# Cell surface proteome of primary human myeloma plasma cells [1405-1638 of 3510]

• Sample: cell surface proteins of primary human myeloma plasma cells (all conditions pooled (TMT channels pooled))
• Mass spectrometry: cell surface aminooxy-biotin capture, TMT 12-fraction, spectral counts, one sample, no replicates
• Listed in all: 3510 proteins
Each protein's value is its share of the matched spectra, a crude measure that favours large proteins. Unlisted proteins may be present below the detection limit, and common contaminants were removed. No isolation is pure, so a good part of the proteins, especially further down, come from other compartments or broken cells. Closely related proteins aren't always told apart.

1405. Nucleolar and coiled-body phosphoprotein 1 (NOLC1) [Q14978]; 0.017%
1406. Malectin (MLEC) [Q14165]; 0.017%
1407. Protein S100-A11 (S100A11) [P31949]; 0.017%
1408. Major prion protein (PRNP) [P04156]; 0.017%
1409. Epithelial discoidin domain-containing receptor 1 (DDR1) [Q08345]; 0.017%
1410. Small ribosomal subunit protein eS6 (RPS6) [P62753]; 0.017%
1411. Biotinidase (BTD) [P43251]; 0.017%
1412. Small ribosomal subunit protein eS19 (RPS19) [P39019]; 0.017%
1413. Electron transfer flavoprotein subunit beta (ETFB) [P38117]; 0.017%
1414. Protein adenylyltransferase FICD (FICD) [Q9BVA6]; 0.017%
1415. B-cell antigen receptor complex-associated protein beta chain (CD79B) [P40259]; 0.017%
1416. Tapasin (TAPBP) [O15533]; 0.017%
1417. DNA repair nuclease/redox regulator APEX1 (APEX1) [P27695]; 0.017%
1418. Carnitine O-palmitoyltransferase 2, mitochondrial (CPT2) [P23786]; 0.017%
1419. Eukaryotic translation initiation factor 4B (EIF4B) [P23588]; 0.017%
1420. Dihydrolipoyl dehydrogenase, mitochondrial (DLD) [P09622]; 0.017%
1421. Annexin A5 (ANXA5) [P08758]; 0.017%
1422. Radixin (RDX) [P35241]; 0.017%
1423. Histone H1.5 (H1-5) [P16401]; 0.017%
1424. U2 snRNP-associated SURP motif-containing protein (U2SURP) [O15042]; 0.017%
1425. Vacuolar protein sorting-associated protein 26A (VPS26A) [O75436]; 0.017%
1426. Protein transport protein Sec24A (SEC24A) [O95486]; 0.017%
1427. Peroxisomal membrane protein 11B (PEX11B) [O96011]; 0.017%
1428. Contactin-associated protein-like 4 (CNTNAP4) [Q9C0A0]; 0.017%
1429. Calcium-binding protein 39 (CAB39) [Q9Y376]; 0.017%
1430. Constitutive coactivator of PPAR-gamma-like protein 1 (FAM120A) [Q9NZB2]; 0.017%
1431. Large ribosomal subunit protein uL22 (RPL17) [P18621]; 0.017%
1432. Annexin A7 (ANXA7) [P20073]; 0.017%
1433. SHC-transforming protein 1 (SHC1) [P29353]; 0.017%
1434. Interferon alpha/beta receptor 2 (IFNAR2) [P48551]; 0.017%
1435. Serpin H1 (SERPINH1) [P50454]; 0.017%
1436. D-beta-hydroxybutyrate dehydrogenase, mitochondrial (BDH1) [Q02338]; 0.017%
1437. GRB2-associated-binding protein 1 (GAB1) [Q13480]; 0.017%
1438. Amphoterin-induced protein 2 (AMIGO2) [Q86SJ2]; 0.017%
1439. Cerebral cavernous malformations 2 protein (CCM2) [Q9BSQ5]; 0.017%
1440. 5'-3' exonuclease PLD3 (PLD3) [Q8IV08]; 0.017%
1441. Mothers against decapentaplegic homolog 5 (SMAD5) [Q99717]; 0.017%
1442. Gamma-glutamyl hydrolase (GGH) [Q92820]; 0.017%
1443. E3 ubiquitin-protein ligase RBBP6 (RBBP6) [Q7Z6E9]; 0.017%
1444. Nectin-2 (NECTIN2) [Q92692]; 0.017%
1445. Sideroflexin-2 (SFXN2) [Q96NB2]; 0.017%
1446. Chitobiosyldiphosphodolichol beta-mannosyltransferase (ALG1) [Q9BT22]; 0.017%
1447. DnaJ homolog subfamily C member 11 (DNAJC11) [Q9NVH1]; 0.017%
1448. CD70 antigen (CD70) [P32970]; 0.017%
1449. Sodium-dependent phosphate transporter 2 (SLC20A2) [Q08357]; 0.017%
1450. Heterogeneous nuclear ribonucleoprotein L (HNRNPL) [P14866]; 0.017%
1451. Tyrosine-protein phosphatase non-receptor type 23 (PTPN23) [Q9H3S7]; 0.017%
1452. Prothrombin (F2) [P00734]; 0.017%
1453. Adhesion G protein-coupled receptor L1 (ADGRL1) [O94910]; 0.017%
1454. L-lactate dehydrogenase B chain (LDHB) [P07195]; 0.017%
1455. Nucleotide exchange factor SIL1 (SIL1) [Q9H173]; 0.017%
1456. Gamma-soluble NSF attachment protein (NAPG) [Q99747]; 0.017%
1457. RUN and FYVE domain-containing protein 1 (RUFY1) [Q96T51]; 0.017%
1458. Leucine-rich repeat-containing protein 1 (LRRC1) [Q9BTT6]; 0.017%
1459. Beta-galactosidase (GLB1) [P16278]; 0.017%
1460. Gasdermin-A (GSDMA) [Q96QA5]; 0.017%
1461. Immunoglobulin superfamily containing leucine-rich repeat protein (ISLR) [O14498]; 0.016%
1462. Tubulin beta-4B chain (TUBB4B) [P68371]; 0.016%
1463. Tumor necrosis factor receptor superfamily member 18 (TNFRSF18) [Q9Y5U5]; 0.016%
1464. Nucleoside diphosphate kinase A (NME1) [P15531]; 0.016%
1465. Sodium- and chloride-dependent taurine transporter (SLC6A6) [P31641]; 0.016%
1466. Transformer-2 protein homolog beta (TRA2B) [P62995]; 0.016%
1467. C-C chemokine receptor type 1 (CCR1) [P32246]; 0.016%
1468. Leukocyte immunoglobulin-like receptor subfamily B member 2 (LILRB2) [Q8N423]; 0.016%
1469. Calmodulin (CALM1) [P62158]; 0.016%
1470. Cystatin-B (CSTB) [P04080]; 0.016%
1471. Glutathione peroxidase 1 (GPX1) [P07203]; 0.016%
1472. Solute carrier family 23 member 2 (SLC23A2) [Q9UGH3]; 0.016%
1473. CapZ-interacting protein (RCSD1) [Q6JBY9]; 0.016%
1474. Lysosomal cholesterol signaling protein (GPR155) [Q7Z3F1]; 0.016%
1475. Uncharacterized protein KIAA2013 (KIAA2013) [Q8IYS2]; 0.016%
1476. CDGSH iron-sulfur domain-containing protein 2 (CISD2) [Q8N5K1]; 0.016%
1477. Adenosine 3'-phospho 5'-phosphosulfate transporter 1 (SLC35B2) [Q8TB61]; 0.016%
1478. P2X purinoceptor 4 (P2RX4) [Q99571]; 0.016%
1479. Egl nine homolog 1 (EGLN1) [Q9GZT9]; 0.016%
1480. 1-acyl-sn-glycerol-3-phosphate acyltransferase epsilon (AGPAT5) [Q9NUQ2]; 0.016%
1481. Golgi-resident adenosine 3',5'-bisphosphate 3'-phosphatase (BPNT2) [Q9NX62]; 0.016%
1482. Sialidase-3 (NEU3) [Q9UQ49]; 0.016%
1483. Small ribosomal subunit protein uS9 (RPS16) [P62249]; 0.016%
1484. CD151 antigen (CD151) [P48509]; 0.016%
1485. Large ribosomal subunit protein uL15 (RPL27A) [P46776]; 0.016%
1486. Cell division control protein 42 homolog (CDC42) [P60953]; 0.016%
1487. Macrophage-capping protein (CAPG) [P40121]; 0.016%
1488. Enoyl-CoA delta isomerase 1, mitochondrial (ECI1) [P42126]; 0.016%
1489. Sushi domain-containing protein 1 (SUSD1) [Q6UWL2]; 0.016%
1490. Inactive N-acetylated-alpha-linked acidic dipeptidase-like protein 2 (NAALADL2) [Q58DX5]; 0.016%
1491. Sialic acid-binding Ig-like lectin 12 (SIGLEC12) [Q96PQ1]; 0.016%
1492. Ephrin-B1 (EFNB1) [P98172]; 0.016%
1493. Glutaryl-CoA dehydrogenase, mitochondrial (GCDH) [Q92947]; 0.016%
1494. U4/U6.U5 small nuclear ribonucleoprotein 27 kDa protein (SNRNP27) [Q8WVK2]; 0.016%
1495. CD276 antigen (CD276) [Q5ZPR3]; 0.016%
1496. LRP chaperone MESD (MESD) [Q14696]; 0.016%
1497. Large ribosomal subunit protein uL1 (RPL10A) [P62906]; 0.016%
1498. CYFIP-related Rac1 interactor A (CYRIA) [Q9H0Q0]; 0.016%
1499. Myosin regulatory light chain 12B (MYL12B) [O14950]; 0.016%
1500. Purine nucleoside phosphorylase (PNP) [P00491]; 0.016%
1501. ADP-ribosylation factor 4 (ARF4) [P18085]; 0.016%
1502. Elongation factor 1-beta (EEF1B2) [P24534]; 0.016%
1503. Polypyrimidine tract-binding protein 1 (PTBP1) [P26599]; 0.016%
1504. Endoplasmic reticulum resident protein 29 (ERP29) [P30040]; 0.016%
1505. Glycogenin-1 (GYG1) [P46976]; 0.016%
1506. Rap1 GTPase-GDP dissociation stimulator 1 (RAP1GDS1) [P52306]; 0.016%
1507. Eukaryotic peptide chain release factor subunit 1 (ETF1) [P62495]; 0.016%
1508. Serine/arginine-rich splicing factor 3 (SRSF3) [P84103]; 0.016%
1509. Integrin alpha-5 (ITGA5) [P08648]; 0.016%
1510. Phosphopentomutase (PGM2) [Q96G03]; 0.016%
1511. WD repeat-containing protein 1 (WDR1) [O75083]; 0.016%
1512. Acyl-coenzyme A thioesterase 9, mitochondrial (ACOT9) [Q9Y305]; 0.016%
1513. Ectonucleoside triphosphate diphosphohydrolase 4 (ENTPD4) [Q9Y227]; 0.016%
1514. Sorting nexin-6 (SNX6) [Q9UNH7]; 0.016%
1515. Leucine-rich repeat and fibronectin type III domain-containing protein 1 (LRFN1) [Q9P244]; 0.016%
1516. Apoptosis inhibitor 5 (API5) [Q9BZZ5]; 0.016%
1517. Protein arginine N-methyltransferase 1 (PRMT1) [Q99873]; 0.016%
1518. Oxysterol-binding protein-related protein 9 (OSBPL9) [Q96SU4]; 0.016%
1519. FAST kinase domain-containing protein 4 (TBRG4) [Q969Z0]; 0.016%
1520. Neuronal cell adhesion molecule (NRCAM) [Q92823]; 0.016%
1521. E3 ubiquitin-protein ligase UBR5 (UBR5) [O95071]; 0.016%
1522. Protein transport protein Sec24D (SEC24D) [O94855]; 0.016%
1523. Iron-sulfur clusters transporter ABCB7, mitochondrial (ABCB7) [O75027]; 0.016%
1524. Ras-related protein Rab-1A (RAB1A) [P62820]; 0.016%
1525. Sulfhydryl oxidase 1 (QSOX1) [O00391]; 0.016%
1526. Caspase-10 (CASP10) [Q92851]; 0.016%
1527. Abl interactor 1 (ABI1) [Q8IZP0]; 0.016%
1528. Hyccin (HYCC1) [Q9BYI3]; 0.016%
1529. Ras-related protein Rab-34 (RAB34) [Q9BZG1]; 0.016%
1530. Thioredoxin-related transmembrane protein 1 (TMX1) [Q9H3N1]; 0.016%
1531. Dual specificity protein phosphatase 22 (DUSP22) [Q9NRW4]; 0.016%
1532. BAG family molecular chaperone regulator 5 (BAG5) [Q9UL15]; 0.016%
1533. Beta/gamma crystallin domain-containing protein 1 (CRYBG1) [Q9Y4K1]; 0.016%
1534. Microtubule-associated protein 1B (MAP1B) [P46821]; 0.016%
1535. Isocitrate dehydrogenase [NADP] cytoplasmic (IDH1) [O75874]; 0.016%
1536. DnaJ homolog subfamily A member 1 (DNAJA1) [P31689]; 0.016%
1537. Tectonin beta-propeller repeat-containing protein 1 (TECPR1) [Q7Z6L1]; 0.016%
1538. Alpha-mannosidase 2x (MAN2A2) [P49641]; 0.016%
1539. Annexin A11 (ANXA11) [P50995]; 0.016%
1540. Mechanosensitive cation channel TMEM63B (TMEM63B) [Q5T3F8]; 0.016%
1541. Valine--tRNA ligase, mitochondrial (VARS2) [Q5ST30]; 0.016%
1542. 2,4-dienoyl-CoA reductase [(3E)-enoyl-CoA-producing], mitochondrial (DECR1) [Q16698]; 0.016%
1543. Arf-GAP with coiled-coil, ANK repeat and PH domain-containing protein 1 (ACAP1) [Q15027]; 0.016%
1544. Acid ceramidase (ASAH1) [Q13510]; 0.016%
1545. Transmembrane protein 62 (TMEM62) [Q0P6H9]; 0.016%
1546. 55 kDa erythrocyte membrane protein (MPP1) [Q00013]; 0.016%
1547. Large ribosomal subunit protein eL8 (RPL7A) [P62424]; 0.016%
1548. Small ribosomal subunit protein uS17 (RPS11) [P62280]; 0.016%
1549. Actin-related protein 2 (ACTR2) [P61160]; 0.016%
1550. Actin-related protein 3 (ACTR3) [P61158]; 0.016%
1551. Glycine amidinotransferase, mitochondrial (GATM) [P50440]; 0.016%
1552. Kinesin-like protein KIF2A (KIF2A) [O00139]; 0.016%
1553. DNA mismatch repair protein Msh2 (MSH2) [P43246]; 0.016%
1554. Hippocalcin-like protein 1 (HPCAL1) [P37235]; 0.016%
1555. Serine hydroxymethyltransferase, mitochondrial (SHMT2) [P34897]; 0.016%
1556. Cellular retinoic acid-binding protein 2 (CRABP2) [P29373]; 0.016%
1557. Methylmalonyl-CoA mutase, mitochondrial (MMUT) [P22033]; 0.016%
1558. Catechol O-methyltransferase (COMT) [P21964]; 0.016%
1559. Eukaryotic translation initiation factor 2 subunit 2 (EIF2S2) [P20042]; 0.016%
1560. Uridine 5'-monophosphate synthase (UMPS) [P11172]; 0.016%
1561. Complement factor H (CFH) [P08603]; 0.016%
1562. Pyruvate dehydrogenase E1 component subunit alpha, somatic form, mitochondrial (PDHA1) [P08559]; 0.016%
1563. Heterogeneous nuclear ribonucleoprotein D-like (HNRNPDL) [O14979]; 0.016%
1564. Sorting nexin-1 (SNX1) [Q13596]; 0.016%
1565. Regulator of microtubule dynamics protein 1 (RMDN1) [Q96DB5]; 0.016%
1566. G-protein coupled receptor-associated protein LMBRD2 (LMBRD2) [Q68DH5]; 0.016%
1567. ADP-ribosylation factor GTPase-activating protein 1 (ARFGAP1) [Q8N6T3]; 0.016%
1568. Interleukin-18 receptor 1 (IL18R1) [Q13478]; 0.016%
1569. Cullin-4B (CUL4B) [Q13620]; 0.016%
1570. Polypeptide N-acetylgalactosaminyltransferase 3 (GALNT3) [Q14435]; 0.016%
1571. Structural maintenance of chromosomes protein 1A (SMC1A) [Q14683]; 0.016%
1572. Syntaxin-binding protein 2 (STXBP2) [Q15833]; 0.016%
1573. Dihydropyrimidinase-related protein 2 (DPYSL2) [Q16555]; 0.016%
1574. Focadhesin (FOCAD) [Q5VW36]; 0.016%
1575. SCY1-like protein 2 (SCYL2) [Q6P3W7]; 0.016%
1576. Chondroitin sulfate synthase 2 (CHPF) [Q8IZ52]; 0.016%
1577. E3 ubiquitin-protein ligase DTX3L (DTX3L) [Q8TDB6]; 0.016%
1578. Conserved oligomeric Golgi complex subunit 7 (COG7) [P83436]; 0.016%
1579. Gem-associated protein 5 (GEMIN5) [Q8TEQ6]; 0.016%
1580. Symplekin (SYMPK) [Q92797]; 0.016%
1581. Coronin-7 (CORO7) [P57737]; 0.016%
1582. Tuberin (TSC2) [P49815]; 0.016%
1583. Glutamine--tRNA ligase (QARS1) [P47897]; 0.016%
1584. Alpha-taxilin (TXLNA) [P40222]; 0.016%
1585. Glycogen debranching enzyme (AGL) [P35573]; 0.016%
1586. Serpin B6 (SERPINB6) [P35237]; 0.016%
1587. DNA replication licensing factor MCM7 (MCM7) [P33993]; 0.016%
1588. Large ribosomal subunit protein eL6 (RPL6) [Q02878]; 0.016%
1589. DnaJ homolog subfamily B member 1 (DNAJB1) [P25685]; 0.016%
1590. Myosin-14 (MYH14) [Q7Z406]; 0.016%
1591. CTP synthase 1 (CTPS1) [P17812]; 0.016%
1592. Serine/threonine-protein kinase A-Raf (ARAF) [P10398]; 0.016%
1593. Amyloid-beta precursor protein (APP) [P05067]; 0.016%
1594. Fatty acid CoA ligase Acsl3 (ACSL3) [O95573]; 0.016%
1595. Phospholipid-transporting ATPase VB (ATP10B) [O94823]; 0.016%
1596. Coatomer subunit gamma-2 (COPG2) [Q9UBF2]; 0.016%
1597. ATP-dependent 6-phosphofructokinase, platelet type (PFKP) [Q01813]; 0.016%
1598. Small ribosomal subunit protein uS12 (RPS23) [P62266]; 0.014%
1599. Calcium load-activated calcium channel (TMCO1) [Q9UM00]; 0.014%
1600. Proton-transporting V-type ATPase complex assembly regulator TMEM9 (TMEM9) [Q9P0T7]; 0.014%
1601. Thioredoxin domain-containing protein 15 (TXNDC15) [Q96J42]; 0.014%
1602. Large ribosomal subunit protein eL38 (RPL38) [P63173]; 0.014%
1603. Ran-binding protein 6 (RANBP6) [O60518]; 0.014%
1604. Endoplasmic reticulum membrane adapter protein XK (XK) [P51811]; 0.014%
1605. Tripeptidyl-peptidase 1 (TPP1) [O14773]; 0.014%
1606. Regulator of G-protein signaling 19 (RGS19) [P49795]; 0.014%
1607. C-C chemokine receptor type 10 (CCR10) [P46092]; 0.014%
1608. Lysosome-associated membrane glycoprotein 2 (LAMP2) [P13473]; 0.014%
1609. Acyl-CoA-binding protein (DBI) [P07108]; 0.014%
1610. NADH-cytochrome b5 reductase 3 (CYB5R3) [P00387]; 0.014%
1611. Organic cation/carnitine transporter 2 (SLC22A5) [O76082]; 0.014%
1612. Elongation factor 1-delta (EEF1D) [P29692]; 0.014%
1613. Vitamin K epoxide reductase complex subunit 1 (VKORC1) [Q9BQB6]; 0.014%
1614. Destrin (DSTN) [P60981]; 0.014%
1615. Cytochrome c (CYCS) [P99999]; 0.014%
1616. CD177 antigen (CD177) [Q8N6Q3]; 0.014%
1617. Syntaxin-binding protein 6 (STXBP6) [Q8NFX7]; 0.014%
1618. Transmembrane protein 117 (TMEM117) [Q9H0C3]; 0.014%
1619. Cell cycle progression protein 1 (CCPG1) [Q9ULG6]; 0.014%
1620. Serine/arginine-rich splicing factor 5 (SRSF5) [Q13243]; 0.014%
1621. Large neutral amino acids transporter small subunit 3 (SLC43A1) [O75387]; 0.014%
1622. Protein transport protein Sec61 subunit beta (SEC61B) [P60468]; 0.014%
1623. Equilibrative nucleobase transporter 1 (SLC43A3) [Q8NBI5]; 0.014%
1624. Rho-related GTP-binding protein RhoG (RHOG) [P84095]; 0.014%
1625. Putative divalent cation/proton antiporter TMEM165 (TMEM165) [Q9HC07]; 0.014%
1626. Ras-related C3 botulinum toxin substrate 1 (RAC1) [P63000]; 0.014%
1627. Immunoglobulin heavy constant gamma 3 (IGHG3) [P01860]; 0.014%
1628. Lysosome-associated membrane glycoprotein 5 (LAMP5) [Q9UJQ1]; 0.014%
1629. Y+L amino acid transporter 2 (SLC7A6) [Q92536]; 0.014%
1630. Phospholipid phosphatase 1 (PLPP1) [O14494]; 0.014%
1631. Transmembrane emp24 domain-containing protein 10 (TMED10) [P49755]; 0.014%
1632. ATP-dependent Clp protease proteolytic subunit, mitochondrial (CLPP) [Q16740]; 0.014%
1633. Ras-related protein Rab-11B (RAB11B) [Q15907]; 0.014%
1634. Mitochondrial 2-oxoglutarate/malate carrier protein (SLC25A11) [Q02978]; 0.014%
1635. Growth factor receptor-bound protein 2 (GRB2) [P62993]; 0.014%
1636. Putative neutrophil cytosol factor 1B (NCF1B) [A6NI72]; 0.014%
1637. Beta-2-microglobulin (B2M) [P61769]; 0.014%
1638. Glutaredoxin-3 (GLRX3) [O76003]; 0.014%